# Mus musculus Luzp4 Leucine zipper protein 4

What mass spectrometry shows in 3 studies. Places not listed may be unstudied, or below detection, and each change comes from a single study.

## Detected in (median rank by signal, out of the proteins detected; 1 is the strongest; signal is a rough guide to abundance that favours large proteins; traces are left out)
Hepa 1-6 cells: no. 2600 of 4500 (1 study)
hepatoma cells: no. 4200 of 8600 (1 study)
ML-1 cells: no. 4600 of 7000 (1 study)